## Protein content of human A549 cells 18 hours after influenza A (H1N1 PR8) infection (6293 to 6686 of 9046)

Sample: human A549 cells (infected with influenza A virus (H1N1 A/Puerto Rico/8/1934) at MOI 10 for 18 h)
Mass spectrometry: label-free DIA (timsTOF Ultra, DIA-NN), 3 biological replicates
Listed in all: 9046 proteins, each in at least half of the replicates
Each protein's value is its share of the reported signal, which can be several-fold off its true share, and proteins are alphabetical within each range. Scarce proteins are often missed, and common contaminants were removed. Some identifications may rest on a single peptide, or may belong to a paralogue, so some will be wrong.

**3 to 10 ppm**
ATP-binding cassette sub-family D member 1 (ABCD1) [P33897]
Alpha/beta hydrolase domain-containing protein 17C (ABHD17C) [Q6PCB6]
Tyrosine-protein kinase ABL1 (ABL1) [P00519]
Acyl-CoA-binding domain-containing protein 6 (ACBD6) [Q9BR61]
Lysosomal acid phosphatase (ACP2) [P11117]
Long-chain-fatty-acid--CoA ligase 5 (ACSL5) [Q9ULC5]
Actin maturation protease (ACTMAP) [Q5BKX5]
Actin-related protein 5 (ACTR5) [Q9H9F9]
Actin-related protein 8 (ACTR8) [Q9H981]
Activin receptor type-1 (ACVR1) [Q04771]
Apoptosis-enhancing nuclease (AEN) [Q8WTP8]
Actin filament-associated protein 1 (AFAP1) [Q8N556]
Adenylate kinase isoenzyme 5 (AK5) [Q9Y6K8]
A-kinase anchor protein 11 (AKAP11) [Q9UKA4]
AKT-interacting protein (AKTIP) [Q9H8T0]
Nucleic acid dioxygenase ALKBH1 (ALKBH1) [Q13686]
Probable RNA/DNA demethylase ALKBH6 (ALKBH6) [Q3KRA9]
Probable imidazolonepropionase (AMDHD1) [Q96NU7]
N-acetylglucosamine-6-phosphate deacetylase (AMDHD2) [Q9Y303]
AMMECR1-like protein (AMMECR1L) [Q6DCA0]
Protein angel homolog 1 (ANGEL1) [Q9UNK9]
Ankyrin repeat domain-containing protein 16 (ANKRD16) [Q6P6B7]
Ankyrin repeat domain-containing protein 40 (ANKRD40) [Q6AI12]
Ankyrin repeat domain-containing protein 49 (ANKRD49) [Q8WVL7]
Serine/threonine-protein phosphatase 6 regulatory ankyrin repeat subunit C (ANKRD52) [Q8NB46]
Adenomatous polyposis coli protein (APC) [P25054]
DNA-(apurinic or apyrimidinic site) endonuclease 2 (APEX2) [Q9UBZ4]
Arf-GAP with Rho-GAP domain, ANK repeat and PH domain-containing protein 3 (ARAP3) [Q8WWN8]
Rho guanine nucleotide exchange factor 10-like protein (ARHGEF10L) [Q9HCE6]
Alpha-tubulin N-acetyltransferase 1 (ATAT1) [Q5SQI0]
Activating transcription factor 7-interacting protein 1 (ATF7IP) [Q6VMQ6]
Atrophin-1 (ATN1) [P54259]
Small ribosomal subunit protein mS38 (AURKAIP1) [Q9NWT8]
Beta-1,4-galactosyltransferase 4 (B4GALT4) [O60513]
BBSome complex member BBS5 (BBS5) [Q8N3I7]
Bcl-2-like protein 2 (BCL2L2) [Q92843]
B-cell CLL/lymphoma 9 protein (BCL9) [O00512]
BEN domain-containing protein 3 (BEND3) [Q5T5X7]
Bridge-like lipid transfer protein family member 2 (BLTP2) [Q14667]
BLOC-1-related complex subunit 6 (BORCS6) [Q96GS4]
BLOC-1-related complex subunit 7 (BORCS7) [Q96B45]
Serine/threonine-protein kinase B-raf (BRAF) [P15056]
Bromodomain-containing protein 7 (BRD7) [Q9NPI1]
Peregrin (BRPF1) [P55201]
Mitotic checkpoint serine/threonine-protein kinase BUB1 beta (BUB1B) [O60566]
Complement C4-A (C4A) [P0C0L4]
UPF0489 protein C5orf22 (C5orf22) [Q49AR2]
CDK5 and ABL1 enzyme substrate 1 (CABLES1) [Q8TDN4]
Cell adhesion molecule 4 (CADM4) [Q8NFZ8]
Calcium/calmodulin-dependent protein kinase kinase 2 (CAMKK2) [Q96RR4]
Caspase recruitment domain-containing protein 8 (CARD8) [Q9Y2G2]
Caspase-1 (CASP1) [P29466]
Caspase-10 (CASP10) [Q92851]
Cyclin-T2 (CCNT2) [O60583]
Cyclin-Y-like protein 1 (CCNYL1) [Q8N7R7]
Programmed cell death 1 ligand 1 (CD274) [Q9NZQ7]
Cdc42 effector protein 3 (CDC42EP3) [Q9UKI2]
Centromere protein Q (CENPQ) [Q7L2Z9]
Centrosomal protein of 112 kDa (CEP112) [Q8N8E3]
Centrosomal protein of 135 kDa (CEP135) [Q66GS9]
Centrosomal protein of 290 kDa (CEP290) [O15078]
Chromodomain-helicase-DNA-binding protein 9 (CHD9) [Q3L8U1]
Chondroitin sulfate synthase 2 (CHPF) [Q8IZ52]
Cytoskeleton-associated protein 2 (CKAP2) [Q8WWK9]
Creatine kinase B-type (CKB) [P12277]
Circadian locomoter output cycles protein kaput (CLOCK) [O15516]
CCR4-NOT transcription complex subunit 8 (CNOT8) [Q9UFF9]
Consortin (CNST) [Q6PJW8]
Contactin-associated protein 1 (CNTNAP1) [P78357]
Catechol O-methyltransferase domain-containing protein 1 (COMTD1) [Q86VU5]
Coronin-1A (CORO1A) [P31146]
Copine-7 (CPNE7) [Q9UBL6]
Death domain-containing protein CRADD (CRADD) [P78560]
Protein cereblon (CRBN) [Q96SW2]
Carboxy-terminal domain RNA polymerase II polypeptide A small phosphatase 1 (CTDSP1) [Q9GZU7]
Cytoplasmic tRNA 2-thiolation protein 1 (CTU1) [Q7Z7A3]
Cytohesin-3 (CYTH3) [O43739]
DCN1-like protein 3 (DCUN1D3) [Q8IWE4]
DENN domain-containing protein 4B (DENND4B) [O75064]
Disco-interacting protein 2 homolog A (DIP2A) [Q14689]
DnaJ homolog subfamily B member 5 (DNAJB5) [O75953]
DnaJ homolog subfamily C member 14 (DNAJC14) [Q6Y2X3]
DnaJ homolog subfamily C member 16 (DNAJC16) [Q9Y2G8]
Dedicator of cytokinesis protein 2 (DOCK2) [Q92608]
Histone-lysine N-methyltransferase, H3 lysine-79 specific (DOT1L) [Q8TEK3]
Cell adhesion molecule DSCAML1 (DSCAML1) [Q8TD84]
Dymeclin (DYM) [Q7RTS9]
Cytoplasmic dynein 2 intermediate chain 2 (DYNC2I2) [Q96EX3]
Early estrogen-induced gene 1 protein (EEIG1) [Q5T9C2]
Eukaryotic translation initiation factor 4E-binding protein 2 (EIF4EBP2) [Q13542]
RNA polymerase II elongation factor ELL (ELL) [P55199]
ER membrane protein complex subunit 6 (EMC6) [Q9BV81]
ER membrane protein complex subunit 9 (EMC9) [Q9Y3B6]
Enhancer of polycomb homolog 1 (EPC1) [Q9H2F5]
Epithelial cell adhesion molecule (EPCAM) [P16422]
DNA excision repair protein ERCC-5 (ERCC5) [P28715]
Glutamate-rich protein 5 (ERICH5) [Q6P6B1]
ERBB receptor feedback inhibitor 1 (ERRFI1) [Q9UJM3]
Protein C-ets-2 (ETS2) [P15036]
EVI5-like protein (EVI5L) [Q96CN4]
Fatty-acid amide hydrolase 2 (FAAH2) [Q6GMR7]
Glycosaminoglycan xylosylkinase (FAM20B) [O75063]
FERM, ARHGEF and pleckstrin domain-containing protein 2 (FARP2) [O94887]
FAST kinase domain-containing protein 3, mitochondrial (FASTKD3) [Q14CZ7]
Probable fibrosin-1 (FBRS) [Q9HAH7]
F-box only protein 11 (FBXO11) [Q86XK2]
F-box only protein 38 (FBXO38) [Q6PIJ6]
F-box/SPRY domain-containing protein 1 (FBXO45) [P0C2W1]
F-box/WD repeat-containing protein 4 (FBXW4) [P57775]
IgGFc-binding protein (FCGBP) [Q9Y6R7]
F-BAR and double SH3 domains protein 2 (FCHSD2) [O94868]
L-fucose kinase (FCSK) [Q8N0W3]
FGGY carbohydrate kinase domain-containing protein (FGGY) [Q96C11]
FHF complex subunit HOOK-interacting protein 1B (FHIP1B) [Q8N612]
Bis(5'-adenosyl)-triphosphatase (FHIT) [P49789]
FK506-binding protein-like (FKBPL) [Q9UIM3]
Forkhead box protein J2 (FOXJ2) [Q9P0K8]
Fucose-1-phosphate guanylyltransferase (FPGT) [O14772]
Frizzled-2 (FZD2) [Q14332]
Polypeptide N-acetylgalactosaminyltransferase 12 (GALNT12) [Q8IXK2]
Glutamyl-tRNA(Gln) amidotransferase subunit B, mitochondrial (GATB) [O75879]
Glycerophosphodiester phosphodiesterase 1 (GDE1) [Q9NZC3]
Lysophospholipase D GDPD1 (GDPD1) [Q8N9F7]
GDP-D-glucose phosphorylase 1 (GDPGP1) [Q6ZNW5]
Zinc finger protein GLI2 (GLI2) [P10070]
Glutaredoxin-2, mitochondrial (GLRX2) [Q9NS18]
N-acetylglucosamine-1-phosphotransferase subunits alpha/beta (GNPTAB) [Q3T906]
N-acetylglucosamine-1-phosphotransferase subunit gamma (GNPTG) [Q9UJJ9]
Growth factor receptor-bound protein 7 (GRB7) [Q14451]
Glutamate receptor-interacting protein 1 (GRIP1) [Q9Y3R0]
GrpE protein homolog 2, mitochondrial (GRPEL2) [Q8TAA5]
Glycogen synthase kinase-3 beta (GSK3B) [P49841]
Glucoside xylosyltransferase 1 (GXYLT1) [Q4G148]
GDNF-inducible zinc finger protein 1 (GZF1) [Q9H116]
Very-long-chain (3R)-3-hydroxyacyl-CoA dehydratase 1 (HACD1) [B0YJ81]
Histone deacetylase 4 (HDAC4) [P56524]
Haloacid dehalogenase-like hydrolase domain-containing protein 2 (HDHD2) [Q9H0R4]
Probable helicase with zinc finger domain (HELZ) [P42694]
Protein HEXIM2 (HEXIM2) [Q96MH2]
Non-histone chromosomal protein HMG-17 (HMGN2) [P05204]
(3R)-3-hydroxyacyl-CoA dehydrogenase (HSD17B8) [Q92506]
Hydroxylysine kinase (HYKK) [A2RU49]
Iron-sulfur cluster assembly factor IBA57, mitochondrial (IBA57) [Q5T440]
Interferon-induced protein 44 (IFI44) [Q8TCB0]
Interferon-related developmental regulator 2 (IFRD2) [Q12894]
Intraflagellar transport protein 140 homolog (IFT140) [Q96RY7]
Intraflagellar transport protein 70A (IFT70A) [Q86WT1]
Insulin-like growth factor-binding protein 6 (IGFBP6) [P24592]
Interleukin-13 receptor subunit alpha-1 (IL13RA1) [P78552]
Innate immunity activator protein (INAVA) [Q3KP66]
Inositol polyphosphate-4-phosphatase type I A (INPP4A) [Q96PE3]
Inositol hexakisphosphate kinase 1 (IP6K1) [Q92551]
Importin-13 (IPO13) [O94829]
Ras GTPase-activating-like protein IQGAP3 (IQGAP3) [Q86VI3]
Pre-mRNA-splicing factor ISY1 homolog (ISY1) [Q9ULR0]
Integrin alpha-4 (ITGA4) [P13612]
Protein Jade-3 (JADE3) [Q92613]
Probable JmjC domain-containing histone demethylation protein 2C (JMJD1C) [Q15652]
JmjC domain-containing protein 8 (JMJD8) [Q96S16]
Josephin-2 (JOSD2) [Q8TAC2]
KAT8 regulatory NSL complex subunit 1 (KANSL1) [Q7Z3B3]
KAT8 regulatory NSL complex subunit 2 (KANSL2) [Q9H9L4]
Histone acetyltransferase KAT6A (KAT6A) [Q92794]
Katanin-interacting protein (KATNIP) [O60303]
BTB/POZ domain-containing protein KCTD1 (KCTD1) [Q719H9]
BTB/POZ domain-containing protein KCTD12 (KCTD12) [Q96CX2]
Lysine-specific demethylase 4B (KDM4B) [O94953]
Lysine-specific demethylase 5A (KDM5A) [P29375]
Ketohexokinase (KHK) [P50053]
Putative monooxygenase p33MONOX (KIAA1191) [Q96A73]
Kinesin-like protein KIF18B (KIF18B) [Q86Y91]
Kinesin-like protein KIF22 (KIF22) [Q14807]
Kinesin-like protein KIF3C (KIF3C) [O14782]
Kelch-like protein 15 (KLHL15) [Q96M94]
Kelch-like protein 20 (KLHL20) [Q9Y2M5]
Kelch-like protein 25 (KLHL25) [Q9H0H3]
Kelch-like protein 26 (KLHL26) [Q53HC5]
Dolichyl-diphosphooligosaccharide--protein glycosyltransferase subunit KCP2 (KRTCAP2) [Q8N6L1]
LIM domain kinase 1 (LIMK1) [P53667]
Lon protease homolog 2, peroxisomal (LONP2) [Q86WA8]
Ligand-dependent nuclear receptor-interacting factor 1 (LRIF1) [Q5T3J3]
Leucine-rich repeat-containing protein 1 (LRRC1) [Q9BTT6]
Volume-regulated anion channel subunit LRRC8D (LRRC8D) [Q7L1W4]
Protein LSM14 homolog B (LSM14B) [Q9BX40]
MAP kinase-activating death domain protein (MADD) [Q8WXG6]
Microtubule-associated protein 1A (MAP1A) [P78559]
Microtubule-associated protein tau (MAPT) [P10636]
E3 ubiquitin-protein ligase MARCHF6 (MARCHF6) [O60337]
Meiosis regulator and mRNA stability factor 1 (MARF1) [Q9Y4F3]
Serine/threonine-protein kinase greatwall (MASTL) [Q96GX5]
Myoglobin (MB) [P02144]
Methyl-CpG-binding domain protein 1 (MBD1) [Q9UIS9]
MAP3K12-binding inhibitory protein 1 (MBIP) [Q9NS73]
Methylmalonyl-CoA epimerase, mitochondrial (MCEE) [Q96PE7]
Protein MCM10 homolog (MCM10) [Q7L590]
Mediator of RNA polymerase II transcription subunit 10 (MED10) [Q9BTT4]
Mediator of RNA polymerase II transcription subunit 11 (MED11) [Q9P086]
Mediator of RNA polymerase II transcription subunit 26 (MED26) [O95402]
Mediator of RNA polymerase II transcription subunit 27 (MED27) [Q6P2C8]
Mediator of RNA polymerase II transcription subunit 30 (MED30) [Q96HR3]
Mediator of RNA polymerase II transcription subunit 7 (MED7) [O43513]
Mediator of RNA polymerase II transcription subunit 8 (MED8) [Q96G25]
Histidine protein methyltransferase 1 homolog (METTL18) [O95568]
tRNA N(3)-cytidine methyltransferase METTL6 (METTL6) [Q8TCB7]
Lysosomal dipeptide transporter MFSD1 (MFSD1) [Q9H3U5]
Probable E3 ubiquitin-protein ligase MID2 (MID2) [Q9UJV3]
Mitoguardin 1 (MIGA1) [Q8NAN2]
Mitoguardin 2 (MIGA2) [Q7L4E1]
Protein AF1q (MLLT11) [Q13015]
MLX-interacting protein (MLXIP) [Q9HAP2]
Molybdenum cofactor sulfurase (MOCOS) [Q96EN8]
M-phase phosphoprotein 9 (MPHOSPH9) [Q99550]
55 kDa erythrocyte membrane protein (MPP1) [Q00013]
Myb/SANT-like DNA-binding domain-containing protein 4 (MSANTD4) [Q8NCY6]
MSL complex subunit 3 (MSL3) [Q8N5Y2]
Metal-response element-binding transcription factor 2 (MTF2) [Q9Y483]
Mitochondrial nucleoid-associated protein 1 (MTNAP1) [Q9BSJ5]
Next to BRCA1 gene 1 protein (NBR1) [Q14596]
Nck-associated protein 5-like (NCKAP5L) [Q9HCH0]
Nuclear receptor coactivator 4 (NCOA4) [Q13772]
Protein NDRG1 (NDRG1) [Q92597]
Adaptin ear-binding coat-associated protein 2 (NECAP2) [Q9NVZ3]
Serine/threonine-protein kinase Nek1 (NEK1) [Q96PY6]
Serine/threonine-protein kinase Nek4 (NEK4) [P51957]
Neuralized-like protein 4 (NEURL4) [Q96JN8]
Nischarin (NISCH) [Q9Y2I1]
NF-kappa-B inhibitor-interacting Ras-like protein 2 (NKIRAS2) [Q9NYR9]
Glycylpeptide N-tetradecanoyltransferase 2 (NMT2) [O60551]
Protein NPAT (NPAT) [Q14207]
COUP transcription factor 2 (NR2F2) [P24468]
Nuclear receptor subfamily 4immunitygroup A member 1 (NR4A1) [P22736]
Histone-lysine N-methyltransferase NSD2 (NSD2) [O96028]
5'(3')-deoxyribonucleotidase, cytosolic type (NT5C) [Q8TCD5]
Protein N-terminal glutamine amidohydrolase (NTAQ1) [Q96HA8]
ORC ubiquitin ligase 1 (OBI1) [Q5W0B1]
PABIR family member 2 (PABIR2) [Q7Z309]
Palmdelphin (PALMD) [Q9NP74]
Progestin and adipoQ receptor family member 3 (PAQR3) [Q6TCH7]
InaD-like protein (PATJ) [Q8NI35]
PAX-interacting protein 1 (PAXIP1) [Q6ZW49]
Polycomb group RING finger protein 1 (PCGF1) [Q9BSM1]
Programmed cell death protein 7 (PDCD7) [Q8N8D1]
Peptide deformylase, mitochondrial (PDF) [Q9HBH1]
Peroxisome assembly protein 12 (PEX12) [O00623]
Peroxisomal membrane protein PEX13 (PEX13) [Q92968]
CDP-diacylglycerol--glycerol-3-phosphate 3-phosphatidyltransferase, mitochondrial (PGS1) [Q32NB8]
PHD finger protein 20-like protein 1 (PHF20L1) [A8MW92]
GPI alpha-1,2-mannosyltransferase 3 (PIGB) [Q92521]
GPI alpha-1,4-mannosyltransferase I, catalytic subunit (PIGM) [Q9H3S5]
GPI ethanolamine phosphate transferase 1 (PIGN) [O95427]
Lysosomal phospholipase A and acyltransferase (PLA2G15) [Q8NCC3]
1-phosphatidylinositol 4,5-bisphosphate phosphodiesterase delta-1 (PLCD1) [P51178]
1-phosphatidylinositol 4,5-bisphosphate phosphodiesterase gamma-2 (PLCG2) [P16885]
Pleckstrin homology domain-containing family A member 1 (PLEKHA1) [Q9HB21]
Plexin-A1 (PLXNA1) [Q9UIW2]
Plexin-D1 (PLXND1) [Q9Y4D7]
DNA polymerase delta subunit 2 (POLD2) [P49005]
Ribonuclease P protein subunit p20 (POP7) [O75817]
Protein phosphatase 1 regulatory subunit 37 (PPP1R37) [O75864]
Inactive tyrosine-protein kinase PRAG1 (PRAG1) [Q86YV5]
Melanoma antigen preferentially expressed in tumors (PRAME) [P78395]
Vitamin K-dependent protein S (PROS1) [P07225]
Pre-mRNA-splicing factor 18 (PRPF18) [Q99633]
Proline-rich protein 12 (PRR12) [Q9ULL5]
Protein PRR14L (PRR14L) [Q5THK1]
Serine protease 23 (PRSS23) [O95084]
Protein prenyltransferase alpha subunit repeat-containing protein 1 (PTAR1) [Q7Z6K3]
Receptor-type tyrosine-protein phosphatase gamma (PTPRG) [P23470]
Receptor-type tyrosine-protein phosphatase mu (PTPRM) [P28827]
Pseudouridylate synthase PUS7L (PUS7L) [Q9H0K6]
Sulfhydryl oxidase 1 (QSOX1) [O00391]
Rab11 family-interacting protein 2 (RAB11FIP2) [Q7L804]
Ras-related protein Rab-31 (RAB31) [Q13636]
Ras-specific guanine nucleotide-releasing factor RalGPS2 (RALGPS2) [Q86X27]
Ran-binding protein 10 (RANBP10) [Q6VN20]
RNA-binding protein 33 (RBM33) [Q96EV2]
Calcipressin-3 (RCAN3) [Q9UKA8]
RCC1 domain-containing protein 1 (RCCD1) [A6NED2]
Regulatory factor X-associated protein (RFXAP) [O00287]
Ras and Rab interactor 3 (RIN3) [Q8TB24]
E3 ubiquitin-protein transferase RMND5A (RMND5A) [Q9H871]
Ribonuclease H1 (RNASEH1) [O60930]
E3 ubiquitin ligase RNF121 (RNF121) [Q9H920]
E3 ubiquitin-protein ligase RNF146 (RNF146) [Q9NTX7]
Roundabout homolog 1 (ROBO1) [Q9Y6N7]
Putative RNA polymerase II subunit B1 CTD phosphatase RPAP2 (RPAP2) [Q8IXW5]
X-linked retinitis pigmentosa GTPase regulator (RPGR) [Q92834]
Protein fantom (RPGRIP1L) [Q68CZ1]
Ribosomal protein eL42-like (RPL36AL) [Q969Q0]
Pseudouridylate synthase RPUSD4, mitochondrial (RPUSD4) [Q96CM3]
RING finger and SPRY domain-containing protein 1 (RSPRY1) [Q96DX4]
Rotatin (RTTN) [Q86VV8]
Protein S100-A5 (S100A5) [P33763]
Myotubularin-related protein 13 (SBF2) [Q86WG5]
Protein-associating with the carboxyl-terminal domain of ezrin (SCYL3) [Q8IZE3]
Succinate dehydrogenase assembly factor 2, mitochondrial (SDHAF2) [Q9NX18]
Selenocysteine insertion sequence-binding protein 2-like (SECISBP2L) [Q93073]
Septin-5 (SEPTIN5) [Q99719]
Serine/threonine-protein kinase Sgk3 (SGK3) [Q96BR1]
Phosphatidylcholine:ceramide cholinephosphotransferase 1 (SGMS1) [Q86VZ5]
SH3KBP1-binding protein 1 (SHKBP1) [Q8TBC3]
Sedoheptulokinase (SHPK) [Q9UHJ6]
Protein Shroom3 (SHROOM3) [Q8TF72]
Serine/threonine-protein kinase SIK1 (SIK1) [P57059]
Nucleotide exchange factor SIL1 (SIL1) [Q9H173]
Natural resistance-associated macrophage protein 2 (SLC11A2) [P49281]
Solute carrier family 12 member 4 (SLC12A4) [Q9UP95]
Solute carrier family 12 member 9 (SLC12A9) [Q9BXP2]
Sialin (SLC17A5) [Q9NRA2]
Solute carrier family 25 member 32 (SLC25A32) [Q9H2D1]
UDP-N-acetylglucosamine transporter (SLC35A3) [Q9Y2D2]
Proton-coupled folate transporter (SLC46A1) [Q96NT5]
Sodium- and chloride-dependent glycine transporter 1 (SLC6A9) [P48067]
High affinity cationic amino acid transporter 1 (SLC7A1) [P30825]
Mothers against decapentaplegic homolog 5 (SMAD5) [Q99717]
SWI/SNF-related matrix-associated actin-dependent regulator of chromatin subfamily D member 3 (SMARCD3) [Q6STE5]
Nonsense-mediated mRNA decay factor SMG5 (SMG5) [Q9UPR3]
Protein-lysine N-methyltransferase SMYD4 (SMYD4) [Q8IYR2]
Synaptosomal-associated protein 47 (SNAP47) [Q5SQN1]
Sorting nexin-13 (SNX13) [Q9Y5W8]
Sorting nexin-24 (SNX24) [Q9Y343]
Sorbin and SH3 domain-containing protein 1 (SORBS1) [Q9BX66]
Sp110 nuclear body protein (SP110) [Q9HB58]
CMP-N-acetylneuraminate-beta-galactosamide-alpha-2,3-sialyltransferase 1 (ST3GAL1) [Q11201]
Lactosylceramide alpha-2,3-sialyltransferase (ST3GAL5) [Q9UNP4]
StAR-related lipid transfer protein 7, mitochondrial (STARD7) [Q9NQZ5]
Metalloreductase STEAP2 (STEAP2) [Q8NFT2]
CST complex subunit STN1 (STN1) [Q9H668]
Sushi domain-containing protein 2 (SUSD2) [Q9UGT4]
Synaptojanin-1 (SYNJ1) [O43426]
TATA box-binding protein-associated factor RNA polymerase I subunit A (TAF1A) [Q15573]
TATA box-binding protein-associated factor RNA polymerase I subunit B (TAF1B) [Q53T94]
Transcription initiation factor TFIID subunit 8 (TAF8) [Q7Z7C8]
TRAF family member-associated NF-kappa-B activator (TANK) [Q92844]
Transcription elongation factor A protein-like 1 (TCEAL1) [Q15170]
T-complex protein 11-like protein 2 (TCP11L2) [Q8N4U5]
Tyrosyl-DNA phosphodiesterase 1 (TDP1) [Q9NUW8]
Testis development-related protein (TDRP) [Q86YL5]
Tubulin epsilon and delta complex protein 2 (TEDC2) [Q7L2K0]
Transcription factor EB (TFEB) [P19484]
Treslin (TICRR) [Q7Z2Z1]
Transmembrane protein 101 (TMEM101) [Q96IK0]
Transmembrane protein 120B (TMEM120B) [A0PK00]
Transmembrane protein 231 (TMEM231) [Q9H6L2]
Tropomodulin-2 (TMOD2) [Q9NZR1]
Trinucleotide repeat-containing gene 6A protein (TNRC6A) [Q8NDV7]
Protein Tob1 (TOB1) [P50616]
Target of EGR1 protein 1 (TOE1) [Q96GM8]
E3 ubiquitin-protein ligase Topors (TOPORS) [Q9NS56]
Two pore channel protein 1 (TPCN1) [Q9ULQ1]
Trafficking protein particle complex subunit 6B (TRAPPC6B) [Q86SZ2]
Transcriptional-regulating factor 1 (TRERF1) [Q96PN7]
Tripartite motif-containing protein 14 (TRIM14) [Q14142]
E3 ubiquitin-protein ligase TRIM31 (TRIM31) [Q9BZY9]
Probable E3 ubiquitin-protein ligase TRIML2 (TRIML2) [Q8N7C3]
tRNA (guanine(26)-N(2))-dimethyltransferase (TRMT1) [Q9NXH9]
tRNA (uracil-5-)-methyltransferase homolog B (TRMT2B) [Q96GJ1]
tRNA (adenine(58)-N(1))-methyltransferase catalytic subunit TRMT61A (TRMT61A) [Q96FX7]
tRNA 2'-phosphotransferase 1 (TRPT1) [Q86TN4]
Tetratricopeptide repeat protein 13 (TTC13) [Q8NBP0]
Tetratricopeptide repeat protein 17 (TTC17) [Q96AE7]
Dual specificity protein kinase TTK (TTK) [P33981]
Titin (TTN) [Q8WZ42]
Non-receptor tyrosine-protein kinase TYK2 (TYK2) [P29597]
UDP-glucuronosyltransferase 1A9 (UGT1A9) [O60656]
Uracil phosphoribosyltransferase homolog (UPRT) [Q96BW1]
Ubiquitin carboxyl-terminal hydrolase 19 (USP19) [O94966]
Vesicle-associated membrane protein 4 (VAMP4) [O75379]
Valine--tRNA ligase, mitochondrial (VARS2) [Q5ST30]
Vacuole membrane protein 1 (VMP1) [Q96GC9]
WD repeat and coiled-coil-containing protein (WDCP) [Q9H6R7]
WD repeat, SAM and U-box domain-containing protein 1 (WDSUB1) [Q8N9V3]
Protein WWC3 (WWC3) [Q9ULE0]
Solute carrier family 53 member 1 (XPR1) [Q9UBH6]
Protein YIPF2 (YIPF2) [Q9BWQ6]
Protein yippee-like 5 (YPEL5) [P62699]
Zinc finger and BTB domain-containing protein 7B (ZBTB7B) [O15156]
Palmitoyltransferase ZDHHC5 (ZDHHC5) [Q9C0B5]
AN1-type zinc finger protein 5 (ZFAND5) [O76080]
Zinc finger protein-like 1 (ZFPL1) [O95159]
Zinc finger MYM-type protein 1 (ZMYM1) [Q5SVZ6]
Zinc finger protein 136 (ZNF136) [P52737]
Zinc finger protein 143 (ZNF143) [P52747]
Zinc finger protein 148 (ZNF148) [Q9UQR1]
Zinc finger protein 250 (ZNF250) [P15622]
Zinc finger protein 462 (ZNF462) [Q96JM2]
Zinc finger protein 579 (ZNF579) [Q8NAF0]
Zinc finger protein 580 (ZNF580) [Q9UK33]
Zinc finger protein 581 (ZNF581) [Q9P0T4]
Zinc finger protein 639 (ZNF639) [Q9UID6]
Zinc finger protein 655 (ZNF655) [Q8N720]
Zinc finger protein 687 (ZNF687) [Q8N1G0]
Zinc finger protein 780A (ZNF780A) [O75290]
Box C/D snoRNA protein 1 (ZNHIT6) [Q9NWK9]